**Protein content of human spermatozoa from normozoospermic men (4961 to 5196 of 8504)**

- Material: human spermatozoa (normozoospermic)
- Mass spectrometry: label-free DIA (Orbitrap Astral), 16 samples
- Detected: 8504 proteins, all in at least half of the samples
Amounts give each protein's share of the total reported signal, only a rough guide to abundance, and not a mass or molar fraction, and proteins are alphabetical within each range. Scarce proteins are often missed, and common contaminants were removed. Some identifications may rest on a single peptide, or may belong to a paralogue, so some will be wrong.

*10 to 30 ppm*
symbol	name
AAGAB	Alpha- and gamma-adaptin-binding protein p34
AGA	N(4)-(beta-N-acetylglucosaminyl)-L-asparaginase
AGO3	Protein argonaute-3
AGRP	Agouti-related protein
AHNAK2	Protein AHNAK2
AKR1B10	Aldo-keto reductase family 1 member B10
ANGPT1	Angiopoietin-1
ANKMY2	Ankyrin repeat and MYND domain-containing protein 2
ANKRD42	Ankyrin repeat domain-containing protein 42
ANKRD44	Serine/threonine-protein phosphatase 6 regulatory ankyrin repeat subunit B
ANO6	Anoctamin-6
ANP32B	Acidic leucine-rich nuclear phosphoprotein 32 family member B
AP1S3	AP-1 complex subunit sigma-3
APIP	Methylthioribulose-1-phosphate dehydratase
APOL2	Apolipoprotein L2
ARMH2	Armadillo-like helical domain-containing protein 2
ARRDC1	Arrestin domain-containing protein 1
ATPAF2	ATP synthase mitochondrial F1 complex assembly factor 2
AUP1	Lipid droplet-regulating VLDL assembly factor AUP1
B3GNT5	Lactosylceramide 1,3-N-acetyl-beta-D-glucosaminyltransferase
B4GALNT3	Beta-1,4-N-acetylgalactosaminyltransferase 3
BAIAP2L1	BAR/IMD domain-containing adapter protein 2-like 1
BCL10	B-cell lymphoma/leukemia 10
C20orf96	Uncharacterized protein C20orf96
CALD1	Caldesmon
CBL	E3 ubiquitin-protein ligase CBL
CC2D1A	Coiled-coil and C2 domain-containing protein 1A
CCDC127	Coiled-coil domain-containing protein 127
CD37	Leukocyte antigen CD37
CD44	CD44 antigen
CDRT4	CMT1A duplicated region transcript 4 protein
CFC1B/CFC1	Cryptic family protein 1B
CHERP	Calcium homeostasis endoplasmic reticulum protein
CHP1	Calcineurin B homologous protein 1
CIMAP1D	Protein CIMAP1D
CIP2A	Protein CIP2A
CLEC3B	Tetranectin
CNOT2	CCR4-NOT transcription complex subunit 2
CRNN	Cornulin
CRYBG1	Beta/gamma crystallin domain-containing protein 1
CTAGE1	cTAGE family member 2
CTDP1	RNA polymerase II subunit A C-terminal domain phosphatase
CTSA	Lysosomal protective protein
CXorf38	Uncharacterized protein CXorf38
DDX42	ATP-dependent RNA helicase DDX42
DENND3	DENN domain-containing protein 3
DESI1	Desumoylating isopeptidase 1
DESI2	Deubiquitinase DESI2
DHPS	Deoxyhypusine synthase
DHX36	ATP-dependent DNA/RNA helicase DHX36
DICER1	Endoribonuclease Dicer
DIPK2A	Divergent protein kinase domain 2A
DOCK11	Dedicator of cytokinesis protein 11
DPY19L3	Protein C-mannosyl-transferase DPY19L3
DTD1	D-aminoacyl-tRNA deacylase 1
DVL1	Segment polarity protein dishevelled homolog DVL-1
DYNLRB1	Dynein light chain roadblock-type 1
EEF1AKMT2	EEF1A lysine methyltransferase 2
EMC2	ER membrane protein complex subunit 2
ENTPD6	Ectonucleoside triphosphate diphosphohydrolase 6
EPB41L3	Band 4.1-like protein 3
ERH	Enhancer of rudimentary homolog
ERN1	Serine/threonine-protein kinase/endoribonuclease IRE1
EWSR1	RNA-binding protein EWS
FBXL20	F-box/LRR-repeat protein 20
FBXL8	F-box/LRR-repeat protein 8
FCER1G	High affinity immunoglobulin epsilon receptor subunit gamma
FER1L6	Fer-1-like protein 6
FERMT2	Fermitin family homolog 2
FLNA	Filamin-A
FNBP1L	Formin-binding protein 1-like
FSCB	Fibrous sheath CABYR-binding protein
GID4	Glucose-induced degradation protein 4 homolog
GLB1L3	Beta-galactosidase-1-like protein 3
GNAI1	Guanine nucleotide-binding protein G(i) subunit alpha-1
GOLPH3	Golgi phosphoprotein 3
GOSR2	Golgi SNAP receptor complex member 2
GPR108	Protein GPR108
HK2	Hexokinase-2
HMGB1	High mobility group protein B1
HNRNPDL	Heterogeneous nuclear ribonucleoprotein D-like
HNRNPH3	Heterogeneous nuclear ribonucleoprotein H3
HPS6	BLOC-2 complex member HPS6
IFI16	Gamma-interferon-inducible protein 16
IKBKG	NF-kappa-B essential modulator
IREB2	Iron-responsive element-binding protein 2
JCHAIN	Immunoglobulin J chain
KATNA1	Katanin p60 ATPase-containing subunit A1
KCMF1	E3 ubiquitin-protein ligase KCMF1
KIF1B	Kinesin-like protein KIF1B
KIF23	Kinesin-like protein KIF23
KLHL22	Kelch-like protein 22
KLHL36	Kelch-like protein 36
KRAS	GTPase KRas
LAMTOR5	Ragulator complex protein LAMTOR5
LDAF1	Lipid droplet assembly factor 1
LDLRAD4	Low-density lipoprotein receptor class A domain-containing protein 4
LGMN	Legumain
LRRC14	Leucine-rich repeat-containing protein 14
LRRC8D	Volume-regulated anion channel subunit LRRC8D
MAD2L2	Mitotic spindle assembly checkpoint protein MAD2B
MAN1B1	Endoplasmic reticulum mannosyl-oligosaccharide 1,2-alpha-mannosidase
MAN2B1	Lysosomal alpha-mannosidase
MAP3K2	Mitogen-activated protein kinase kinase kinase 2
MAP4	Microtubule-associated protein 4
MBLAC2	Acyl-coenzyme A thioesterase MBLAC2
MCM5	DNA replication licensing factor MCM5
MCM6	DNA replication licensing factor MCM6
MEA1	Male-enhanced antigen 1
MFN1	Mitofusin-1
MFN2	Mitofusin-2
MMGT1	ER membrane protein complex subunit 5
MMP9	Matrix metalloproteinase-9
MRPL1	Large ribosomal subunit protein uL1m
MS4A5	Membrane-spanning 4-domains subfamily A member 5
MTHFD1L	Monofunctional C1-tetrahydrofolate synthase, mitochondrial
MTM1	Myotubularin
MTNAP1	Mitochondrial nucleoid-associated protein 1
MXRA7	Matrix-remodeling-associated protein 7
MYEF2	Myelin expression factor 2
NAA20	N-alpha-acetyltransferase 20
NADK	NAD kinase
NBEAL2	Neurobeachin-like protein 2
NCAPD3	Condensin-2 complex subunit D3
NCK1	SH2/SH3 adapter protein NCK1
NDUFAF7	Protein arginine methyltransferase NDUFAF7, mitochondrial
NFKBIA	NF-kappa-B inhibitor alpha
NMT2	Glycylpeptide N-tetradecanoyltransferase 2
NOB1	RNA-binding protein NOB1
NUDT15	Nucleotide triphosphate diphosphatase NUDT15
OARD1	ADP-ribose glycohydrolase OARD1
OGFOD3	2-oxoglutarate and iron-dependent oxygenase domain-containing protein 3
ORC5	Origin recognition complex subunit 5
ORMDL2	ORM1-like protein 2
P4HA1	Prolyl 4-hydroxylase subunit alpha-1
PAMR1	Inactive serine protease PAMR1
PARP12	Protein mono-ADP-ribosyltransferase PARP12
PARP9	Protein mono-ADP-ribosyltransferase PARP9
PDE8B	High affinity cAMP-specific and IBMX-insensitive 3',5'-cyclic phosphodiesterase 8B
PELP1	Proline-, glutamic acid- and leucine-rich protein 1
PHAF1	Phagosome assembly factor 1
PHF7	E3 ubiquitin-protein ligase PHF7
PIGG	GPI ethanolamine phosphate transferase 2, catalytic subunit
PINK1	Serine/threonine-protein kinase PINK1, mitochondrial
PLCD1	1-phosphatidylinositol 4,5-bisphosphate phosphodiesterase delta-1
POLR2H	DNA-directed RNA polymerases I, II, and III subunit RPABC3
POTEI	POTE ankyrin domain family member I
PPL	Periplakin
PPP2R2D	Serine/threonine-protein phosphatase 2A 55 kDa regulatory subunit B delta isoform
PRKAR1B	cAMP-dependent protein kinase type I-beta regulatory subunit
PRKG2	cGMP-dependent protein kinase 2
PSPC1	Paraspeckle component 1
PTTG1IP	Pituitary tumor-transforming gene 1 protein-interacting protein
RAB24	Ras-related protein Rab-24
RBM17	Splicing factor 45
RBMXL2	RNA-binding motif protein, X-linked-like-2
RFC5	Replication factor C subunit 5
RFFL	E3 ubiquitin-protein ligase rififylin
RGPD2	RANBP2-like and GRIP domain-containing protein 2
RIIAD1	RIIa domain-containing protein 1
RNF40	E3 ubiquitin-protein ligase BRE1B
RPAP2	Putative RNA polymerase II subunit B1 CTD phosphatase RPAP2
RPS21	Small ribosomal subunit protein eS21
RRAGA	Ras-related GTP-binding protein A
RRP12	RRP12-like protein
RTN4IP1	NAD(P)H oxidoreductase RTN4IP1, mitochondrial
RWDD4	RWD domain-containing protein 4
SAE1	SUMO-activating enzyme subunit 1
SARG	Specifically androgen-regulated gene protein
SEC24A	Protein transport protein Sec24A
SELENOI	Ethanolaminephosphotransferase 1
SERPINB1	Leukocyte elastase inhibitor
SET	Protein SET
SETD7	Histone-lysine N-methyltransferase SETD7
SFRP5	Secreted frizzled-related protein 5
SFXN2	Sideroflexin-2
SH3BGRL2	SH3 domain-binding glutamic acid-rich-like protein 2
SH3GL2	Endophilin-A1
SLC16A3	Monocarboxylate transporter 4
SLC16A7	Monocarboxylate transporter 2
SLC34A2	Sodium-dependent phosphate transport protein 2B
SLC35A3	UDP-N-acetylglucosamine transporter
SLC4A1	Band 3 anion transport protein
SMCHD1	Structural maintenance of chromosomes flexible hinge domain-containing protein 1
SNRPD1	Small nuclear ribonucleoprotein Sm D1
SNU13	NHP2-like protein 1
SNX19	Sorting nexin-19
SNX33	Sorting nexin-33
SOSTDC1	Sclerostin domain-containing protein 1
SOX30	Transcription factor SOX-30
SPDYE2B/SPDYE6/SPDYE2	Speedy protein E2B
SQLE	Squalene monooxygenase
SRSF4	Serine/arginine-rich splicing factor 4
ST6GALNAC6	Alpha-N-acetylgalactosaminide alpha-2,6-sialyltransferase 6
STAG3	Cohesin subunit SA-3
STK3	Serine/threonine-protein kinase 3
SUCO	SUN domain-containing ossification factor
SYMPK	Symplekin
SYNJ1	Synaptojanin-1
TAPT1	Transmembrane anterior posterior transformation protein 1 homolog
TDP2	Tyrosyl-DNA phosphodiesterase 2
TEX13A	Testis-expressed protein 13A
THBS1	Thrombospondin-1
TIMM10B	Mitochondrial import inner membrane translocase subunit Tim10 B
TIMP2	Metalloproteinase inhibitor 2
TM6SF1	Transmembrane 6 superfamily member 1
TM7SF3	Transmembrane 7 superfamily member 3
TMEM114	Transmembrane protein 114
TMEM165	Putative divalent cation/proton antiporter TMEM165
TMEM31	Transmembrane protein 31
TMEM63C	Osmosensitive cation channel TMEM63C
TMEM81	Transmembrane protein 81
TMOD2	Tropomodulin-2
TMPRSS4	Transmembrane protease serine 4
TNFAIP8	Tumor necrosis factor alpha-induced protein 8
TNFSF10	Tumor necrosis factor ligand superfamily member 10
TPCN1	Two pore channel protein 1
TPD52	Tumor protein D52
TPD52L2	Tumor protein D54
TPGS2	Tubulin polyglutamylase complex subunit 2
TRAPPC2/TRAPPC2B	Trafficking protein particle complex subunit 2
TRAPPC2L	Trafficking protein particle complex subunit 2-like protein
TRIP4	Activating signal cointegrator 1
TRPM8	Transient receptor potential cation channel subfamily M member 8
TSPAN31	Tetraspanin-31
TSR2	Pre-rRNA-processing protein TSR2 homolog
TTI1	TELO2-interacting protein 1 homolog
UBE2G1	Ubiquitin-conjugating enzyme E2 G1
UBE2Q1	Ubiquitin-conjugating enzyme E2 Q1
UBR2	E3 ubiquitin-protein ligase UBR2
ULK3	Serine/threonine-protein kinase ULK3
UQCC6	Ubiquinol-cytochrome c reductase complex assembly factor 6
VPS37B	Vacuolar protein sorting-associated protein 37B
WDR6	tRNA (34-2'-O)-methyltransferase regulator WDR6
WDR88	WD repeat-containing protein 88
ZDHHC11	Palmitoyltransferase ZDHHC11